## Acute hepatocyte glucocorticoid receptor knockout versus control in fed mouse liver at zeitgeber time 18

Adult Nr3c1-floxed mice either had the glucocorticoid receptor deleted acutely in hepatocytes or received a GFP control virus. Livers were collected in the fed state in the middle of the dark phase (zeitgeber time 18). The glucocorticoid receptor is a ligand-activated transcription factor whose targets include Fkbp5 and enzymes of amino acid and lipid metabolism.

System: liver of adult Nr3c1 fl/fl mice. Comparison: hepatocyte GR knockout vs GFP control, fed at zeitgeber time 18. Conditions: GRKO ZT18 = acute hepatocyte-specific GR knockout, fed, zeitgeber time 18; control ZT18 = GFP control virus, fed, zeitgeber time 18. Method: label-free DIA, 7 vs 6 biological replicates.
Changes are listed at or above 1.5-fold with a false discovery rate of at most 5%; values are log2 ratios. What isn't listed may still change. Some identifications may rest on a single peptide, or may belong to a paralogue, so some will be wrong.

Of 5174 proteins tested, 16 were higher and 18 lower in “GRKO ZT18” than in “control ZT18”.

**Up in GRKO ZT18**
Vnn1 (Pantetheinase): +1.1, 7/7 agree; Acaa1b (3-ketoacyl-CoA thiolase B, peroxisomal): +1.0, 7/7 agree; Acaa1a (3-ketoacyl-CoA thiolase A, peroxisomal): +1.0, 7/7 agree; Ca3 (Carbonic anhydrase 3): +1.0, 7/7 agree; Lgals1 (Galectin-1): +0.9, 7/7 agree; Haus8 (HAUS augmin-like complex subunit 8): +0.8, 7/7 agree; Igfbp2 (Insulin-like growth factor-binding protein 2): +0.8, 7/7 agree; Inmt (Indolethylamine N-methyltransferase): +0.8, 7/7 agree; Ces1e (Carboxylesterase 1E): +0.7, 7/7 agree; Plin2 (Perilipin-2): +0.7, 7/7 agree; Ces2e (Pyrethroid hydrolase Ces2e): +0.7, 7/7 agree.
Ddah1 (N(G),N(G)-dimethylarginine dimethylaminohydrolase 1): +0.7, 7/7 agree; Cyp4a10 (Cytochrome P450 4A10): +0.7, 7/7 agree; Cyp4a12a (Cytochrome P450 4A12A): +0.7, 7/7 agree; Aldh1a1 (Aldehyde dehydrogenase 1A1): +0.6, 7/7 agree; Fabp1 (Fatty acid-binding protein, liver): +0.6, 7/7 agree.

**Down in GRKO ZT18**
Cyp39a1 (24-hydroxycholesterol 7-alpha-hydroxylase): -2.9, 6/6 agree; Sult1d1 (Sulfotransferase 1 family member D1): -1.2, 7/7 agree; Serpina3m (Serine protease inhibitor A3M): -1.0, 7/7 agree; Gldc (Glycine dehydrogenase (decarboxylating), mitochondrial): -1.0, 7/7 agree; Urad (2-oxo-4-hydroxy-4-carboxy-5-ureidoimidazoline decarboxylase): -0.9, 7/7 agree; Nnmt (Nicotinamide N-methyltransferase): -0.9, 7/7 agree; Acmsd (2-amino-3-carboxymuconate-6-semialdehyde decarboxylase): -0.8, 7/7 agree; Mup20 (Major urinary protein 20): -0.8, 7/7 agree; Serpina3k (Serine protease inhibitor A3K): -0.8, 7/7 agree; Fmo5 (Flavin-containing monooxygenase 5): -0.8, 7/7 agree; Sds (L-serine dehydratase/L-threonine deaminase): -0.8, 7/7 agree; Serpina3n (Serine protease inhibitor A3N): -0.8, 7/7 agree; Eppk1 (Epiplakin): -0.7, 7/7 agree; Sult1a1 (Sulfotransferase 1A1): -0.7, 7/7 agree; Got1 (Aspartate aminotransferase, cytoplasmic): -0.7, 7/7 agree; Tango2 (Transport and Golgi organization 2 homolog): -0.6, 7/7 agree; Fkbp5 (Peptidyl-prolyl cis-trans isomerase FKBP5): -0.6, 7/7 agree; Asl (Argininosuccinate lyase): -0.6, 7/7 agree.

Fkbp5, a direct glucocorticoid receptor target, is lower in the knockouts, as are Cyp39a1, Serpina3 proteases and amino acid-catabolic enzymes such as Sds, Gldc and Got1. Proteins of fatty acid handling are higher, including the Cyp4a10 and Cyp4a12a omega-hydroxylases, Plin2, Fabp1 and both peroxisomal thiolases. This fits the larger and more numerous lipid droplets the study found in knockout livers.